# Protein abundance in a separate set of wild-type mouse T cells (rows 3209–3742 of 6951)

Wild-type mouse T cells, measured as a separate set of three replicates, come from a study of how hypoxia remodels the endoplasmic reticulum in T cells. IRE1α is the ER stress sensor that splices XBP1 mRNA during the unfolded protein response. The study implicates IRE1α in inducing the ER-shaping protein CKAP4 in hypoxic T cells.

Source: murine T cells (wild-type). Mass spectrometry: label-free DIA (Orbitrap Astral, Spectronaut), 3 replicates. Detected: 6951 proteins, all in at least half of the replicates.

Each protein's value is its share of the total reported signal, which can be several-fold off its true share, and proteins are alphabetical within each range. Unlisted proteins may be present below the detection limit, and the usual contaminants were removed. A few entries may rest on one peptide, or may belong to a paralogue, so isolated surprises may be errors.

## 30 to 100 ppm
Acot8 (Acyl-coenzyme A thioesterase 8); Actr5 (Actin-related protein 5); Adpgk (ADP-dependent glucokinase); Akr1b8 (Aldose reductase-related protein 2); Ano10 (Anoctamin-10); Apoo (MICOS complex subunit Mic26); Arhgap18 (Rho GTPase-activating protein 18); Arl6ip1 (ADP-ribosylation factor-like protein 6-interacting protein 1); Aup1 (Lipid droplet-regulating VLDL assembly factor AUP1); Aven (Cell death regulator Aven); Bak1 (Bcl-2 homologous antagonist/killer); Blvrb (Flavin reductase (NADPH)); Bmp2k (BMP-2-inducible protein kinase); Bod1l (Biorientation of chromosomes in cell division protein 1-like 1); Brd1 (Bromodomain-containing protein 1); Brd2 (Bromodomain-containing protein 2); Brd7 (Bromodomain-containing protein 7); Bri3bp (BRI3-binding protein); Brms1 (Breast cancer metastasis-suppressor 1 homolog); Bub1b (Mitotic checkpoint serine/threonine-protein kinase BUB1 beta); Casc3 (Protein CASC3); Casp6 (Caspase-6); Ccnk (Cyclin-K); Cdipt (CDP-diacylglycerol--inositol 3-phosphatidyltransferase); Cebpz (CCAAT/enhancer-binding protein zeta).
Cks1b (Cyclin-dependent kinases regulatory subunit 1); Clp1 (Polyribonucleotide 5'-hydroxyl-kinase Clp1); Cnpy4 (Protein canopy homolog 4); Cobll1 (Cordon-bleu protein-like 1); Cog6 (Conserved oligomeric Golgi complex subunit 6); Cog8 (Conserved oligomeric Golgi complex subunit 8); Col2a1 (Collagen alpha-1(II) chain); Cox7c (Cytochrome c oxidase subunit 7C, mitochondrial); Creg1 (Protein CREG1); Csnk1a1 (Casein kinase I isoform alpha); Ctbs (Di-N-acetylchitobiase); Cuta (Protein CutA); Cwf19l1 (CWF19-like protein 1); Dbt (Lipoamide acyltransferase component of branched-chain alpha-keto acid dehydrogenase complex, mitochondrial); Dctn5 (Dynactin subunit 5); Dctn6 (Dynactin subunit 6); Dffa (DNA fragmentation factor subunit alpha); Dhx30 (ATP-dependent RNA helicase DHX30); Dhx8 (ATP-dependent RNA helicase DHX8); Dipk2a (Divergent protein kinase domain 2A); Dlgap5 (Disks large-associated protein 5); Dnmt3a (DNA (cytosine-5)-methyltransferase 3A); Dok1 (Docking protein 1); Dync1li2 (Cytoplasmic dynein 1 light intermediate chain 2); Eci2 (Enoyl-CoA delta isomerase 2).
Eeig1 (Early estrogen-induced gene 1 protein); Eif2ak2 (Interferon-induced, double-stranded RNA-activated protein kinase); Eif2b1 (Translation initiation factor eIF2B subunit alpha); Endod1 (Endonuclease domain-containing 1 protein); Eurl (Protein EURL homolog); Fam3c (Protein FAM3C); Fcho1 (F-BAR domain only protein 1); Fech (Ferrochelatase, mitochondrial); Fgfr1op2 (FGFR1 oncogene partner 2 homolog); Fhip2a (FHF complex subunit HOOK interacting protein 2A); Filip1l (Filamin A-interacting protein 1-like); Fntb (Protein farnesyltransferase subunit beta); Galm (Galactose mutarotase); Gba1 (Lysosomal acid glucosylceramidase); Gcc1 (GRIP and coiled-coil domain-containing protein 1); Gcsh (Glycine cleavage system H protein, mitochondrial); Gna11 (Guanine nucleotide-binding protein subunit alpha-11); Gpn1 (GPN-loop GTPase 1); H2-Q10 (H-2 class I histocompatibility antigen, Q10 alpha chain); Hars2 (Histidine--tRNA ligase, mitochondrial); Haus8 (HAUS augmin-like complex subunit 8); Helz2 (3'-5' exoribonuclease HELZ2); Hip1 (Huntingtin-interacting protein 1); Hmg20a (High mobility group protein 20A); Hspa1a (Heat shock 70 kDa protein 1A).
Htt (Huntingtin); Iap (IgE-binding protein); Inf2 (Inverted formin-2); Inpp1 (Inositol polyphosphate 1-phosphatase); Ints14 (Integrator complex subunit 14); Ints5 (Integrator complex subunit 5); Irag2 (Inositol 1,4,5-triphosphate receptor associated 2); Irf2 (Interferon regulatory factor 2); Irf2bpl (Probable E3 ubiquitin-protein ligase IRF2BPL); Isg20l2 (Interferon-stimulated 20 kDa exonuclease-like 2); Jakmip1 (Janus kinase and microtubule-interacting protein 1); Kdm4c (Lysine-specific demethylase 4C); Kif1b (Kinesin-like protein KIF1B); Kyat3 (Kynurenine--oxoglutarate transaminase 3); Lad1 (Ladinin-1); Ldb1 (LIM domain-binding protein 1); Leng8 (Leukocyte receptor cluster member 8 homolog); Ly6a (Lymphocyte antigen 6A-2/6E-1); Ly9 (T-lymphocyte surface antigen Ly-9); Matk (Megakaryocyte-associated tyrosine-protein kinase); Max (Protein max); Me1 (NADP-dependent malic enzyme); Med25 (Mediator of RNA polymerase II transcription subunit 25); Med29 (Mediator of RNA polymerase II transcription subunit 29); Med4 (Mediator of RNA polymerase II transcription subunit 4).
Med8 (Mediator of RNA polymerase II transcription subunit 8); Mettl13 (eEF1A lysine and N-terminal methyltransferase); Mia2 (Melanoma inhibitory activity protein 2); Micos13 (MICOS complex subunit MIC13); Mier1 (Mesoderm induction early response protein 1); Mpp7 (MAGUK p55 subfamily member 7); Mrps22 (Small ribosomal subunit protein mS22); Mrps6 (Small ribosomal subunit protein bS6m); Msi2 (RNA-binding protein Musashi homolog 2); Mvk (Mevalonate kinase); Myo1c (Unconventional myosin-Ic); Myo1f (Unconventional myosin-If); Nagk (N-acetyl-D-glucosamine kinase); Ncor1 (Nuclear receptor corepressor 1); Ndufs6 (NADH dehydrogenase [ubiquinone] iron-sulfur protein 6, mitochondrial); Ndufs7 (NADH dehydrogenase [ubiquinone] iron-sulfur protein 7, mitochondrial); Ndufv1 (NADH dehydrogenase [ubiquinone] flavoprotein 1, mitochondrial); Nefh (Neurofilament heavy polypeptide); Nkrf (NF-kappa-B-repressing factor); Nol10 (Nucleolar protein 10); Nudt14 (Uridine diphosphate glucose pyrophosphatase NUDT14); Numb (Protein numb homolog); Paip1 (Polyadenylate-binding protein-interacting protein 1); Paxbp1 (PAX3- and PAX7-binding protein 1); Pccb (Propionyl-CoA carboxylase beta chain, mitochondrial).
Pcif1 (mRNA (2'-O-methyladenosine-N(6)-)-methyltransferase); Pcnt (Pericentrin); Pdlim5 (PDZ and LIM domain protein 5); Pdxk (Pyridoxal kinase); Pecr (Peroxisomal trans-2-enoyl-CoA reductase); Pigk (GPI-anchor transamidase); Pip4k2c (Phosphatidylinositol 5-phosphate 4-kinase type-2 gamma); Pogz (Pogo transposable element with ZNF domain); Polr1a (DNA-directed RNA polymerase I subunit RPA1); Polr1c (DNA-directed RNA polymerases I and III subunit RPAC1); Polr1d (DNA-directed RNA polymerases I and III subunit RPAC2); Polr1e (DNA-directed RNA polymerase I subunit RPA49); Pou2f1 (POU domain, class 2, transcription factor 1); Ppfia3 (Liprin-alpha-3); Ppp3cc (Serine/threonine-protein phosphatase 2B catalytic subunit gamma isoform); Prkag1 (5'-AMP-activated protein kinase subunit gamma-1); Prmt7 (Protein arginine N-methyltransferase 7); Prorsd1 (Prolyl-tRNA synthetase associated domain-containing protein 1); Prxl2a (Peroxiredoxin-like 2A); Rab3gap1 (Rab3 GTPase-activating protein catalytic subunit); Rab9a (Ras-related protein Rab-9A); Rasgrp2 (RAS guanyl-releasing protein 2); Rassf1 (Ras association domain-containing protein 1); Rbbp9 (Serine hydrolase RBBP9); Rbm34 (RNA-binding protein 34).
Rcor1 (REST corepressor 1); Rgs19 (Regulator of G-protein signaling 19); Rilpl2 (RILP-like protein 2); Rnf31 (E3 ubiquitin-protein ligase RNF31); Rprd2 (Regulation of nuclear pre-mRNA domain-containing protein 2); Rsrp1 (Arginine/serine-rich protein 1); Runx2 (Runt-related transcription factor 2); Samm50 (Sorting and assembly machinery component 50 homolog); Scpep1 (Retinoid-inducible serine carboxypeptidase); Serpine2 (Glia-derived nexin); Sh2b1 (SH2B adapter protein 1); Sh2d3c (SH2 domain-containing protein 3C); Sharpin (Sharpin); Slc35b2 (Adenosine 3'-phospho 5'-phosphosulfate transporter 1); Slc38a10 (Solute carrier family 38 member 10); Slirp (SRA stem-loop-interacting RNA-binding protein, mitochondrial); Smyd5 (Protein-lysine N-trimethyltransferase SMYD5); Snrnp27 (U4/U6.U5 small nuclear ribonucleoprotein 27 kDa protein); Snx15 (Sorting nexin-15); Sord (Sorbitol dehydrogenase); Srek1ip1 (Protein SREK1IP1); Ss18 (Protein SSXT); Stxbp5 (Syntaxin-binding protein 5); Taf6 (Transcription initiation factor TFIID subunit 6); Tango2 (Transport and Golgi organization 2 homolog).
Tatdn1 (Deoxyribonuclease TATDN1); Tbc1d10c (Carabin); Tbc1d17 (TBC1 domain family member 17); Tbk1 (Serine/threonine-protein kinase TBK1); Tdp2 (Tyrosyl-DNA phosphodiesterase 2); Tle4 (Transducin-like enhancer protein 4); Tmem33 (Transmembrane protein 33); Tox4 (TOX high mobility group box family member 4); Traf1 (TNF receptor-associated factor 1); Traf6 (TNF receptor-associated factor 6); Trmt61a (tRNA (adenine(58)-N(1))-methyltransferase catalytic subunit TRMT61A); Trp53i11 (Tumor protein p53-inducible protein 11); Ttc39b (Tetratricopeptide repeat protein 39B); Txndc9 (Thioredoxin domain-containing protein 9); Ube2a (Ubiquitin-conjugating enzyme E2 A); Ube2b (Ubiquitin-conjugating enzyme E2 B); Ubr5 (E3 ubiquitin-protein ligase UBR5); Ubxn6 (UBX domain-containing protein 6); Usf1 (Upstream stimulatory factor 1); Usp48 (Ubiquitin carboxyl-terminal hydrolase 48); Vps33b (Vacuolar protein sorting-associated protein 33B); Vps35l (VPS35 endosomal protein-sorting factor-like); Vti1a (Vesicle transport through interaction with t-SNAREs homolog 1A); Wdr73 (Integrator complex assembly factor WDR73); Wipi2 (WD repeat domain phosphoinositide-interacting protein 2).
Ypel5 (Protein yippee-like 5); Yrdc (Threonylcarbamoyl-AMP synthase); Znf830 (Zinc finger protein 830); Zng1 (Zinc-regulated GTPase metalloprotein activator 1); Zwilch (Protein zwilch homolog).

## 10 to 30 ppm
Aars2 (Alanine--tRNA ligase, mitochondrial); Abhd12 (Lysophosphatidylserine lipase ABHD12); Abhd14b (Putative protein-lysine deacylase ABHD14B); Ada (Adenosine deaminase); Adissp (Adipose-secreted signaling protein); Adss1 (Adenylosuccinate synthetase isozyme 1); Aff4 (AF4/FMR2 family member 4); Aftph (Aftiphilin); Ahdc1 (Transcription factor Gibbin); Akt1 (RAC-alpha serine/threonine-protein kinase); Aldh3a2 (Aldehyde dehydrogenase family 3 member A2); Anapc2 (Anaphase-promoting complex subunit 2); Ankrd13a (Ankyrin repeat domain-containing protein 13A); Ankrd27 (Ankyrin repeat domain-containing protein 27); Anks1a (Ankyrin repeat and SAM domain-containing protein 1A); Ap3d1 (AP-3 complex subunit delta-1); Ap3m1 (AP-3 complex subunit mu-1); Araf (Serine/threonine-protein kinase A-Raf); Arhgap21 (Rho GTPase-activating protein 21); Arid2 (AT-rich interactive domain-containing protein 2); Arid4a (AT-rich interactive domain-containing protein 4A); Armt1 (Damage-control phosphatase ARMT1).
Asah1 (Acid ceramidase); Ascc1 (Activating signal cointegrator 1 complex subunit 1); Ate1 (Arginyl-tRNA--protein transferase 1); Atf1 (Cyclic AMP-dependent transcription factor ATF-1); Atg2b (Autophagy-related protein 2 homolog B); Atp6v1d (V-type proton ATPase subunit D); Atxn1 (Ataxin-1); Bag5 (BAG family molecular chaperone regulator 5); Bnip2 (BCL2/adenovirus E1B 19 kDa protein-interacting protein 2); Bphl (Serine hydrolase BPHL); Brd9 (Bromodomain-containing protein 9); Casp1 (Caspase-1); Ccdc126 (Coiled-coil domain-containing protein 126); Ccdc134 (Coiled-coil domain-containing protein 134); Ccr7 (C-C chemokine receptor type 7); Ccz1 (Vacuolar fusion protein CCZ1 homolog); Cdan1 (Codanin-1); Cdc123 (Translation initiation factor eIF2 assembly protein); Cdc23 (Cell division cycle protein 23 homolog); Cdca2 (Cell division cycle-associated protein 2); Cdk5rap3 (CDK5 regulatory subunit-associated protein 3); Cenpc (Centromere protein C).
Cfap20 (Cilia- and flagella-associated protein 20); Champ1 (Chromosome alignment-maintaining phosphoprotein 1); Chchd6 (MICOS complex subunit Mic25); Chd8 (Chromodomain-helicase-DNA-binding protein 8); Cisd2 (CDGSH iron-sulfur domain-containing protein 2); Cisd3 (CDGSH iron-sulfur domain-containing protein 3, mitochondrial); Cit (Citron Rho-interacting kinase); Clasrp (CLK4-associating serine/arginine rich protein); Cnot4 (CCR4-NOT transcription complex subunit 4); Cog1 (Conserved oligomeric Golgi complex subunit 1); Cog3 (Conserved oligomeric Golgi complex subunit 3); Commd8 (COMM domain-containing protein 8); Commd9 (COMM domain-containing protein 9); Coq6 (Ubiquinone biosynthesis monooxygenase COQ6, mitochondrial); Cpped1 (Serine/threonine-protein phosphatase CPPED1); Crbn (Protein cereblon); Crebbp (Histone lysine acetyltransferase CREBBP); Crnkl1 (Crooked neck-like protein 1); Csrp2 (Cysteine and glycine-rich protein 2); Cst7 (Cystatin-F); Cstf2t (Cleavage stimulation factor subunit 2 tau variant); Cxxc1 (CXXC-type zinc finger protein 1).
Cyb5r4 (Cytochrome b5 reductase 4); Cyfip1 (Cytoplasmic FMR1-interacting protein 1); Cytip (Cytohesin-interacting protein); Dbr1 (Lariat debranching enzyme); Dcxr (L-xylulose reductase); Ddrgk1 (DDRGK domain-containing protein 1); Ddx50 (ATP-dependent RNA helicase DDX50); Dennd2d (DENN domain-containing protein 2D); Dhrs7 (Dehydrogenase/reductase SDR family member 7); Dhrs7b (Dehydrogenase/reductase SDR family member 7B); Dhx58 (ATP-dependent RNA helicase DHX58); Dmap1 (DNA methyltransferase 1-associated protein 1); Dna2 (DNA replication ATP-dependent helicase/nuclease DNA2); Dock9 (Dedicator of cytokinesis protein 9); Dpy19l1 (Protein C-mannosyl-transferase DPY19L1); Dyrk1a (Dual specificity tyrosine-phosphorylation-regulated kinase 1A); Ebp (3-beta-hydroxysteroid-Delta(8),Delta(7)-isomerase); Ecsit (Evolutionarily conserved signaling intermediate in Toll pathway, mitochondrial); Ehhadh (Peroxisomal bifunctional enzyme); Ehmt2 (Histone-lysine N-methyltransferase EHMT2); Ell (RNA polymerase II elongation factor ELL); Eloa (Elongin-A).
Elp5 (Elongator complex protein 5); Emc7 (Endoplasmic reticulum membrane protein complex subunit 7); Emilin2 (EMILIN-2); Eri3 (ERI1 exoribonuclease 3); Ess2 (Splicing factor ESS-2 homolog); Exoc6 (Exocyst complex component 6); F10 (Coagulation factor X); F8a1 (40-kDa huntingtin-associated protein); Fbxl8 (F-box/LRR-repeat protein 8); Fbxo22 (F-box only protein 22); Fgd3 (FYVE, RhoGEF and PH domain-containing protein 3); Flad1 (FAD synthase); Fndc3a (Fibronectin type-III domain-containing protein 3A); Focad (Focadhesin); Foxk2 (Forkhead box protein K2); Fuca2 (Plasma alpha-L-fucosidase); Fut11 (GDP-fucose protein O-fucosyltransferase 4); Fxyd5 (FXYD domain-containing ion transport regulator 5); Gaa (Lysosomal alpha-glucosidase); Gabarapl2 (Gamma-aminobutyric acid receptor-associated protein-like 2); Gabpb2 (GA-binding protein subunit beta-2); Galnt12 (Polypeptide N-acetylgalactosaminyltransferase 12).
Gfod1 (Glucose-fructose oxidoreductase domain-containing protein 1); Ggps1 (Geranylgeranyl pyrophosphate synthase); Gla (Alpha-galactosidase A); Glul (Glutamine synthetase); Gm2a (Ganglioside GM2 activator); Gmeb1 (Glucocorticoid modulatory element-binding protein 1); Gmeb2 (Glucocorticoid modulatory element-binding protein 2); Gnpda2 (Glucosamine-6-phosphate deaminase 2); Gns (N-acetylglucosamine-6-sulfatase); Golga3 (Golgin subfamily A member 3); Golm1 (Golgi membrane protein 1); Gpaa1 (GPI-anchor transamidase component GPAA1); Gpatch1 (G patch domain-containing protein 1); Gpatch8 (G patch domain-containing protein 8); Gpr107 (Protein GPR107); Gprin3 (G protein-regulated inducer of neurite outgrowth 3); Grk6 (G protein-coupled receptor kinase 6); Grm1 (Metabotropic glutamate receptor 1); Gtf3c2 (General transcription factor 3C polypeptide 2); Gtf3c4 (General transcription factor 3C polypeptide 4); H2-Ab1 (H-2 class II histocompatibility antigen, A beta chain); H6pd (GDH/6PGL endoplasmic bifunctional protein).
Hacl1 (2-hydroxyacyl-CoA lyase 1); Haus4 (HAUS augmin-like complex subunit 4); Hcfc2 (Host cell factor 2); Hdac3 (Histone deacetylase 3); Helz (Probable helicase with zinc finger domain); Hgh1 (Protein HGH1 homolog); Hook2 (Protein Hook homolog 2); Hras (GTPase HRas); Hsbp1 (Heat shock factor-binding protein 1); Hydin (Hydrocephalus-inducing protein); Icos (Inducible T-cell costimulator); Ints1 (Integrator complex subunit 1); Ints4 (Integrator complex subunit 4); Ireb2 (Iron-responsive element-binding protein 2); Irf2bp1 (Interferon regulatory factor 2-binding protein 1); Itpk1 (Inositol-tetrakisphosphate 1-kinase); Kat7 (Histone acetyltransferase KAT7); Keap1 (Kelch-like ECH-associated protein 1); Khdc4 (KH homology domain-containing protein 4); Kiaa2013 (Uncharacterized protein KIAA2013); Kif21b (Kinesin-like protein KIF21B); Kif22 (Kinesin-like protein KIF22).
Kifbp (KIF-binding protein); Lamtor2 (Ragulator complex protein LAMTOR2); Lancl2 (LanC-like protein 2); Lef1 (Lymphoid enhancer-binding factor 1); Leo1 (RNA polymerase-associated protein LEO1); Limk2 (LIM domain kinase 2); Lmbrd2 (G-protein coupled receptor-associated protein LMBRD2); Lpcat4 (Lysophospholipid acyltransferase LPCAT4); Lrrc57 (Leucine-rich repeat-containing protein 57); Map4k1 (Mitogen-activated protein kinase kinase kinase kinase 1); Mapre2 (Microtubule-associated protein RP/EB family member 2); Mcm3ap (Germinal-center associated nuclear protein); Med16 (Mediator of RNA polymerase II transcription subunit 16); Med17 (Mediator of RNA polymerase II transcription subunit 17); Med19 (Mediator of RNA polymerase II transcription subunit 19); Med23 (Mediator of RNA polymerase II transcription subunit 23); Med24 (Mediator of RNA polymerase II transcription subunit 24); Mef2d (Myocyte-specific enhancer factor 2D); Mettl14 (N(6)-adenosine-methyltransferase non-catalytic subunit METTL14); Morc3 (MORC family CW-type zinc finger protein 3); Mpi (Mannose-6-phosphate isomerase); Mrpl13 (Large ribosomal subunit protein uL13m).
Mrpl27 (Large ribosomal subunit protein bL27m); Mrpl43 (Large ribosomal subunit protein mL43); Mrpl44 (Large ribosomal subunit protein mL44); Mrpl58 (Large ribosomal subunit protein mL62); Mrps18a (Large ribosomal subunit protein mL66); Mrps26 (Small ribosomal subunit protein mS26); Mthfs (5-formyltetrahydrofolate cyclo-ligase); Mtpap (Poly(A) RNA polymerase, mitochondrial); Mtx1 (Metaxin-1); Naga (Alpha-N-acetylgalactosaminidase); Nat2 (Arylamine N-acetyltransferase 2); Nceh1 (Neutral cholesterol ester hydrolase 1); Ncor2 (Nuclear receptor corepressor 2); Nde1 (Nuclear distribution protein nudE homolog 1); Ndufa5 (NADH dehydrogenase [ubiquinone] 1 alpha subcomplex subunit 5); Ndufc2 (NADH dehydrogenase [ubiquinone] 1 subunit C2); Nhlrc2 (NHL repeat-containing protein 2); Nmes1 (Normal mucosa of esophagus-specific gene 1 protein); Nrgn (Neurogranin); Nsd2 (Histone-lysine N-methyltransferase NSD2); Nsmaf (Protein FAN); Nudt19 (Acyl-coenzyme A diphosphatase NUDT19).
Orc3 (Origin recognition complex subunit 3); Orc4 (Origin recognition complex subunit 4); Parg (Poly(ADP-ribose) glycohydrolase); Parp10 (Protein mono-ADP-ribosyltransferase PARP10); Pask (PAS domain-containing serine/threonine-protein kinase); Pdlim7 (PDZ and LIM domain protein 7); Pds5b (Sister chromatid cohesion protein PDS5 homolog B); Pea15 (Astrocytic phosphoprotein PEA-15); Pepd (Xaa-Pro dipeptidase); Pex3 (Peroxisomal biogenesis factor 3); Pex39 (Peroxisomal biogenesis factor 39); Pggt1b (Geranylgeranyl transferase type-1 subunit beta); Phc2 (Polyhomeotic-like protein 2); Pik3c2a (Phosphatidylinositol 4-phosphate 3-kinase C2 domain-containing subunit alpha); Pitpnm1 (Membrane-associated phosphatidylinositol transfer protein 1); Pla2g15 (Lysosomal phospholipase A and acyltransferase); Plcl2 (Inactive phospholipase C-like protein 2); Plekhf2 (Pleckstrin homology domain-containing family F member 2); Pmf1 (Polyamine-modulated factor 1); Pms2 (Mismatch repair endonuclease PMS2); Polr2m (DNA-directed RNA polymerase II subunit GRINL1A); Ppcs (Phosphopantothenate--cysteine ligase).
Ppie (Peptidyl-prolyl cis-trans isomerase E); Ppil2 (RING-type E3 ubiquitin-protein ligase PPIL2); Ppp1r10 (Serine/threonine-protein phosphatase 1 regulatory subunit 10); Ppp1r13l (RelA-associated inhibitor); Ppp2r5a (Serine/threonine-protein phosphatase 2A 56 kDa regulatory subunit alpha isoform); Ppp4r3b (Serine/threonine-protein phosphatase 4 regulatory subunit 3B); Prdm10 (PR domain zinc finger protein 10); Prorp (Mitochondrial ribonuclease P catalytic subunit); Psmg4 (Proteasome assembly chaperone 4); Pycr1 (Pyrroline-5-carboxylate reductase 1, mitochondrial); Q3TEI4 (Uncharacterized protein C15orf39 homolog); Q5EBG8 (Uncharacterized protein C1orf50 homolog); Q9CRC3 (UPF0235 protein C15orf40 homolog); Qtrt2 (Queuine tRNA-ribosyltransferase accessory subunit 2); Rabac1 (Prenylated Rab acceptor protein 1); Rabggtb (Geranylgeranyl transferase type-2 subunit beta); Rad18 (E3 ubiquitin-protein ligase RAD18); Ralbp1 (RalA-binding protein 1); Rasa2 (Ras GTPase-activating protein 2); Rassf5 (Ras association domain-containing protein 5); Rbl1 (Retinoblastoma-like protein 1); Rbm19 (Probable RNA-binding protein 19).
Rbm5 (RNA-binding protein 5); Rbmx2 (RNA-binding motif protein, X-linked 2); Rftn1 (Raftlin); Rfx1 (MHC class II regulatory factor RFX1); Rin3 (Ras and Rab interactor 3); Rmdn1 (Regulator of microtubule dynamics protein 1); Rnf214 (RING finger protein 214); Rock1 (Rho-associated protein kinase 1); Rpf1 (Ribosome production factor 1); Rpp25l (Ribonuclease P protein subunit p25-like protein); Rps6kb1 (Ribosomal protein S6 kinase beta-1); Sccpdh (Saccharopine dehydrogenase-like oxidoreductase); Sco1 (Protein SCO1 homolog, mitochondrial); Scrn2 (Secernin-2); Sde2 (Splicing regulator SDE2); Sdhaf2 (Succinate dehydrogenase assembly factor 2, mitochondrial); Senp1 (Sentrin-specific protease 1); Sfr1 (Swi5-dependent recombination DNA repair protein 1 homolog); Sike1 (Suppressor of IKBKE 1); Sirt5 (NAD-dependent protein deacylase sirtuin-5, mitochondrial); Smarca2 (SWI/SNF-related matrix-associated actin-dependent regulator of chromatin subfamily A member 2); Smc6 (Structural maintenance of chromosomes protein 6).
Smg9 (Nonsense-mediated mRNA decay factor SMG9); Snupn (Snurportin-1); Snx18 (Sorting nexin-18); Sp3 (Transcription factor Sp3); Spart (Spartin); Spc25 (Kinetochore protein Spc25); Sphk2 (Sphingosine kinase 2); Stambp (STAM-binding protein); Stambpl1 (AMSH-like protease); Stap1 (Signal-transducing adaptor protein 1); Stx11 (Syntaxin-11); Synj1 (Synaptojanin-1); Synj2bp (Synaptojanin-2-binding protein); Tab1 (TGF-beta-activated kinase 1 and MAP3K7-binding protein 1); Taf10 (Transcription initiation factor TFIID subunit 10); Taf5 (Transcription initiation factor TFIID subunit 5); Taf9 (Transcription initiation factor TFIID subunit 9); Taf9b (Transcription initiation factor TFIID subunit 9B); Taok1 (Serine/threonine-protein kinase TAO1); Tbl2 (Transducin beta-like protein 2); Tbrg4 (FAST kinase domain-containing protein 4); Ten1 (CST complex subunit TEN1).
Tex10 (Testis-expressed protein 10); Tex264 (Testis-expressed protein 264 homolog); Tfdp1 (Transcription factor Dp-1); Them6 (Protein THEM6); Tigar (Fructose-2,6-bisphosphatase TIGAR); Tjp3 (Tight junction protein ZO-3); Tm9sf4 (Transmembrane 9 superfamily member 4); Tmco6 (Transmembrane and coiled-coil domain-containing protein 6); Tmed3 (Transmembrane emp24 domain-containing protein 3); Tmed4 (Transmembrane emp24 domain-containing protein 4); Tmem9 (Proton-transporting V-type ATPase complex assembly regulator TMEM9); Tmx3 (Protein disulfide-isomerase TMX3); Tp53rkb (EKC/KEOPS complex subunit Tp53rkb); Tprkb (EKC/KEOPS complex subunit Tprkb); Trappc14 (Trafficking protein particle complex subunit 14); Trappc5 (Trafficking protein particle complex subunit 5); Trnau1ap (tRNA selenocysteine 1-associated protein 1); Tstd2 (Thiosulfate sulfurtransferase/rhodanese-like domain-containing protein 2); Ttc4 (Tetratricopeptide repeat protein 4); Ttk (Dual specificity protein kinase TTK); Tubgcp6 (Gamma-tubulin complex component 6); Uba5 (Ubiquitin-like modifier-activating enzyme 5).
Ube4b (Ubiquitin conjugation factor E4 B); Ubl7 (Ubiquitin-like protein 7); Ubp1 (Upstream-binding protein 1); Uevld (Ubiquitin-conjugating enzyme E2 variant 3); Uprt (Uracil phosphoribosyltransferase homolog); Usp19 (Ubiquitin carboxyl-terminal hydrolase 19); Utp20 (Small subunit processome component 20 homolog); Uxt (Protein UXT); Vps16 (Vacuolar protein sorting-associated protein 16 homolog); Vps18 (Vacuolar protein sorting-associated protein 18 homolog); Vps45 (Vacuolar protein sorting-associated protein 45); Vps51 (Vacuolar protein sorting-associated protein 51 homolog); Vps52 (Vacuolar protein sorting-associated protein 52 homolog); Wrap73 (WD repeat-containing protein WRAP73); Xpr1 (Solute carrier family 53 member 1); Yipf3 (Protein YIPF3); Zbtb7a (Zinc finger and BTB domain-containing protein 7A); Zfyve19 (Abscission/NoCut checkpoint regulator); Zmpste24 (CAAX prenyl protease 1 homolog); Znf593 (Zinc finger protein 593); Znf638 (Zinc finger protein 638).